**Auh (Methylglutaconyl-CoA hydratase, mitochondrial), Mus musculus (entries 1 to 195 of 391)**

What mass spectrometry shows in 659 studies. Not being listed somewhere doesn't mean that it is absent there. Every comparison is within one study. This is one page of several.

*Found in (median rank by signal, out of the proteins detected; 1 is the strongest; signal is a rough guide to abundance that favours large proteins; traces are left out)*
• midbrain  rank 110 of 5100 (1 study)
• left ventricle  rank 290 of 4700 (6 studies, 160 to 400)
• adipose tissue  rank 360 of 6500 (1 study)
• right ventricle  rank 330 of 4800 (4 studies, 180 to 450)
• cardiac outflow tract  rank 390 of 6200 (1 study)
• brown adipose tissue  rank 330 of 3800 (12 studies, middle half 250 to 430)
• Purkinje cells  rank 290 of 2600 (1 study)
• heart  rank 350 of 3400 (38 studies, middle half 270 to 480)
• left atrium  rank 440 of 5300 (2 studies, 180 to 690)
• spinal cord  rank 360 of 3300 (6 studies, 210 to 1000)
• right atrium  rank 460 of 5500 (2 studies, 170 to 760)
• cerebellum  rank 390 of 3600 (11 studies, middle half 330 to 620)
• gastric epithelial cells  rank 460 of 4400 (1 study)
• cultured hippocampal neurons  rank 480 of 4400 (1 study)
• kidney tubules  rank 570 of 6100 (2 studies, 570 to 580)
• pancreatic islets  rank 550 of 5500 (7 studies, 300 to 1400)
• ventral tegmental area  rank 420 of 3200 (1 study)
• Th17 cells  rank 590 of 6000 (1 study)
• kidney  rank 530 of 4600 (27 studies, middle half 460 to 660)
• olfactory bulb  rank 490 of 3600 (3 studies, 490 to 590)
• type II pneumocytes  rank 320 of 1600 (1 study)
• heart infarct border zone  rank 440 of 2900 (1 study)
• prefrontal cortex  rank 640 of 5600 (4 studies, 430 to 930)
• forebrain excitatory neurons  rank 600 of 4700 (1 study)
• primary neurons  rank 860 of 9200 (1 study)
• dorsal root ganglion  rank 800 of 7900 (3 studies, 440 to 1200)
• stomach  rank 800 of 7700 (3 studies, 450 to 2100)
• neural retina  rank 720 of 6200 (2 studies, 700 to 740)
• hypothalamus  rank 580 of 3900 (9 studies, middle half 530 to 610)
• heart left ventricle  rank 440 of 2200 (7 studies, 260 to 880)
• cardiomyocytes  rank 370 of 1600 (4 studies, 280 to 560)
• soleus muscle  rank 650 of 4500 (6 studies, 580 to 890)
• brain  rank 640 of 4400 (43 studies, middle half 470 to 900)
• hippocampus  rank 620 of 4100 (48 studies, middle half 420 to 930)
• subcutaneous white adipose tissue  rank 800 of 6100 (3 studies, 760 to 1100)
• inhibitory forebrain neurons  rank 640 of 3800 (1 study)
• thalamus  rank 750 of 5200 (2 studies, 730 to 780)
• subcutaneous adipose tissue  rank 830 of 6200 (2 studies, 700 to 950)
• striatum  rank 720 of 4700 (11 studies, middle half 600 to 980)
• corpus callosum  rank 770 of 5100 (2 studies, 520 to 1000)
• muscle-tendon junction  rank 640 of 3400 (1 study)
• pancreas  rank 940 of 7400 (2 studies, 820 to 1100)
• frontal cortex  rank 730 of 4200 (3 studies, 720 to 790)
• hepatoma cells  rank 1000 of 8600 (1 study)
• tendon  rank 620 of 3000 (2 studies, 220 to 1000)
• gonadal adipose tissue  rank 920 of 6400 (1 study)
• motor cortex  rank 520 of 2100 (1 study)
• retina  rank 650 of 3100 (15 studies, middle half 560 to 860)
• sciatic nerve  rank 960 of 6700 (4 studies, 800 to 1200)
• cortex  rank 680 of 3400 (4 studies, 190 to 1300)
• submandibular gland  rank 730 of 3900 (1 study)
• glomerulus  rank 770 of 4200 (5 studies, 410 to 1600)
• thoracic aorta  rank 1100 of 7900 (1 study)
• kidney glomerulus  rank 1200 of 8800 (1 study)
• forebrain  rank 840 of 4700 (2 studies, 480 to 1200)
• hepatocytes  rank 790 of 3900 (5 studies, 550 to 2100)
• dentate gyrus  rank 780 of 3800 (2 studies, 640 to 910)
• skeletal muscle  rank 730 of 3300 (15 studies, middle half 650 to 1100)
• sperm  rank 850 of 4200 (3 studies, 800 to 1600)
• gonadal white adipocytes  rank 1200 of 7600 (1 study)
• cerebral cortex  rank 940 of 4500 (15 studies, middle half 540 to 1400)
• brain endothelial cells  rank 920 of 4300 (5 studies, 500 to 1300)
• muscle  rank 840 of 3500 (2 studies, 630 to 1000)
• circle of Willis  rank 900 of 4000 (1 study)
• extensor digitorum longus muscle  rank 840 of 3400 (2 studies, 730 to 950)
• brainstem  rank 830 of 3300 (1 study)
• intestinal crypts  rank 930 of 4100 (1 study)
• skeletal muscle fibers  rank 620 of 1700 (2 studies, 410 to 830)
• primary hepatocytes  rank 1100 of 4900 (2 studies, 830 to 1300)
• gastrocnemius muscle  rank 840 of 3100 (6 studies, 510 to 1000)
• visceral adipose tissue  rank 1200 of 6300 (2 studies, 910 to 1500)
• tibialis anterior muscle  rank 690 of 2000 (3 studies, 630 to 690)
• epididymal white adipose tissue  rank 1100 of 4800 (5 studies, 940 to 1600)
• hippocampal neurons  rank 1400 of 7300 (2 studies, 820 to 1900)
• alveolar type 2 cells  rank 1000 of 3700 (1 study)
• orthotopic ovarian tumor  rank 500 of 930 (1 study)
• liver  rank 1100 of 4800 (91 studies, middle half 900 to 1400)
• nucleus accumbens  rank 690 of 1700 (4 studies, 380 to 730)
• thymus  rank 1500 of 7900 (2 studies, 1100 to 1900)
• quadriceps muscle  rank 940 of 3100 (3 studies, 470 to 1100)
• small intestine epithelium  rank 1100 of 4200 (2 studies, 1000 to 1300)
• medial prefrontal cortex  rank 860 of 2400 (1 study)
• glomeruli  rank 1800 of 9700 (1 study)
• cone photoreceptors  rank 630 of 1100 (1 study)
• kidney (Mus musculus with Mouse kidney parvovirus)  rank 850 of 2100 (1 study)
• hippocampal graft (Homo sapiens with Mus musculus)  rank 1600 of 7600 (1 study)
• aorta  rank 1300 of 4400 (3 studies, 1200 to 1400)
• ventral mesencephalon  rank 730 of 1500 (1 study)
• medial forebrain bundle  rank 740 of 1500 (1 study)
• hippocampal CA pyramidal cell layer  rank 1200 of 3800 (1 study)
• neuroblastoma tumor  rank 1800 of 8200 (2 studies, 1100 to 2500)
• NSC-34 cells  rank 1600 of 6300 (1 study)
• kidney cortex  rank 850 of 1700 (2 studies, 640 to 1000)
• microglia  rank 1600 of 6100 (8 studies, middle half 1300 to 2000)
• cortical astrocytes  rank 1700 of 6500 (1 study)
• lymph node T cells  rank 1800 of 7000 (1 study)
• astrocytes  rank 1800 of 6800 (2 studies, 480 to 3000)
• triceps brachii muscle  rank 970 of 2000 (1 study)
• cortical neurons  rank 1600 of 5500 (7 studies, 1000 to 3300)
• intestinal epithelial cells  rank 1900 of 7300 (1 study)
• spinal cord macrophages  rank 2000 of 8400 (1 study)
• cerebral microvessels  rank 1100 of 2300 (1 study)
• natural killer cells  rank 1500 of 4600 (1 study)
• diaphragm  rank 1800 of 6100 (1 study)
• intestine  rank 2000 of 7600 (3 studies, 1900 to 3200)
• flexor digitorum brevis muscle  rank 940 of 1700 (1 study)
• caudate putamen  rank 900 of 1500 (1 study)
• mixed forebrain culture  rank 1400 of 3300 (1 study)
• N9 microglia  rank 1900 of 6300 (1 study)
• lung fibroblasts  rank 2000 of 7100 (1 study)
• cortico-hippocampal neurons  rank 1500 of 3800 (1 study)
• sublingual gland  rank 1500 of 3900 (1 study)
• peritoneal macrophages  rank 2000 of 6800 (1 study)
• ovary  rank 2100 of 6900 (2 studies, 1900 to 2200)
• MIN6 cells  rank 1900 of 5600 (2 studies, 1200 to 2500)
• cancer-associated fibroblasts  rank 1900 of 5500 (1 study)
• γδT17 cells  rank 2000 of 6100 (1 study)
• dentate gyrus granule cell layer  rank 1600 of 3700 (1 study)
• large intestine  rank 2200 of 7300 (1 study)
• small intestine  rank 2200 of 6900 (1 study)
• cortical cultures  rank 1700 of 4200 (1 study)
• prostate  rank 1500 of 3100 (2 studies, 1300 to 1600)
• skin  rank 2000 of 5400 (2 studies, 1500 to 2500)
• superior mesenteric artery  rank 1400 of 2400 (1 study)
• reticulocytes  rank 1400 of 2700 (1 study)
• immortalized macrophages  rank 1200 of 1900 (1 study)
• lung  rank 2100 of 5800 (17 studies, middle half 1400 to 2400)
• MEF cells  rank 2100 of 5100 (1 study)
• splenic red pulp macrophages  rank 2300 of 6400 (1 study)
• Y1 cells  rank 1700 of 3400 (1 study)
• bone marrow-derived macrophages  rank 2300 of 6300 (6 studies, 1600 to 4200)
• mesangial cells  rank 1700 of 3500 (1 study)
• T cells  rank 2300 of 6100 (3 studies, 2100 to 2700)
• glomerular endothelial cells  rank 1900 of 4000 (1 study)
• Hepa 1-6 cells  rank 2600 of 7800 (1 study)
• activated CD4+ T cells  rank 2000 of 4600 (2 studies, 1800 to 2200)
• fibroblasts  rank 2700 of 7900 (1 study)
• spleen  rank 2700 of 8100 (7 studies, 2100 to 3800)
• spinal cord stem cell cultures  rank 2100 of 4900 (1 study)
• pancreatic epithelial cells  rank 2200 of 5400 (1 study)
• immortalized bone marrow-derived macrophages  rank 2200 of 4900 (2 studies, 1800 to 2500)
• podocytes  rank 2300 of 5500 (2 studies, 1900 to 2700)
• Paneth cells  rank 2100 of 4600 (1 study)
• colon epithelium (Mus musculus with Citrobacter rodentium)  rank 2500 of 6300 (1 study)
• GT1-7 cells  rank 1900 of 3700 (1 study)
• BV-2 cells  rank 2700 of 7100 (2 studies, 2000 to 3300)
• paw skin  rank 2700 of 6900 (2 studies, 2400 to 2900)
• cultured microglia  rank 2700 of 7000 (1 study)
• reprogrammed hepatocytes  rank 2000 of 3800 (1 study)
• embryonic cerebral cortex  rank 2600 of 6200 (2 studies, 1700 to 3400)
• BMA3.1A7 cells  rank 2400 of 5500 (1 study)
• cortical cultures (Mus musculus with Human alphaherpesvirus 1)  rank 2100 of 4100 (1 study)
• CD4+ T cells  rank 2800 of 7100 (7 studies, 1200 to 3700)
• testis  rank 2800 of 7200 (5 studies, 2000 to 4100)
• Paneth cells (Mus musculus with Salmonella enterica)  rank 2200 of 4600 (1 study)
• primary myoblasts  rank 2600 of 6000 (1 study)
• activated B cells  rank 3000 of 7800 (2 studies, 2500 to 3500)
• naive CD4+ T cells  rank 2200 of 4200 (2 studies, 2100 to 2200)
• hematopoietic progenitor cells  rank 2700 of 6600 (1 study)
• C2C12 myotubes  rank 2100 of 3800 (3 studies, 980 to 3000)
• CD8+ T cells  rank 2800 of 6700 (9 studies, middle half 2400 to 3000)
• cytotoxic T cells  rank 2800 of 6600 (5 studies, 2500 to 3300)
• lung tumor  rank 2500 of 5500 (1 study)
• colon epithelial cells  rank 2700 of 5800 (4 studies, 1200 to 3700)
• spinal cord neural stem cells  rank 2600 of 5400 (1 study)
• bone marrow  rank 3000 of 7600 (2 studies, 2200 to 3900)
• round spermatids  rank 3000 of 7000 (1 study)
• embryonic stem cells  rank 2900 of 6400 (7 studies, 2100 to 4800)
• mIMCD3 cells  rank 2700 of 5400 (1 study)
• full-grown oocytes  rank 2400 of 4200 (1 study)
• peritoneal exudate cells  rank 2500 of 4700 (1 study)
• blastocyst  rank 2600 of 5200 (2 studies, 1500 to 3800)
• J774A.1 cells  rank 2800 of 5900 (1 study)
• jejunum  rank 2700 of 5400 (3 studies, 1800 to 2800)
• lung adenocarcinoma cells  rank 2800 of 5500 (1 study)
• NIH-3T3 cells  rank 2800 of 5700 (3 studies, 890 to 3000)
• forearm bone  rank 3000 of 6400 (1 study)
• Hoxb8-derived macrophages  rank 2500 of 4300 (1 study)
• NCU10K cells  rank 2300 of 3600 (1 study)
• spleen B cells  rank 2900 of 5900 (2 studies, 2600 to 3200)
• Th2 cells  rank 3300 of 7200 (2 studies, 2600 to 3900)
• marginal zone B cells  rank 2700 of 4900 (1 study)
• splenic marginal zone B cells  rank 2700 of 4900 (1 study)
• embryonic fibroblasts  rank 3200 of 6800 (9 studies, middle half 2500 to 3700)
• osteoclasts  rank 2300 of 3500 (1 study)
• tenocytes  rank 3100 of 6200 (1 study)
• LM3 cells  rank 3100 of 5800 (1 study)
• proximal colon  rank 3100 of 5900 (1 study)
• B16-F10 cells  rank 3500 of 7400 (1 study)
• LLC cells  rank 3000 of 5500 (1 study)
• liver sinusoidal endothelial cells  rank 3300 of 6500 (1 study)
• macrophages  rank 3000 of 5500 (2 studies, 2300 to 3800)
• preosteoclasts  rank 3000 of 5600 (1 study)
• blood basophils  rank 2500 of 3700 (1 study)
• colon  rank 4000 of 8800 (3 studies, 2400 to 4100)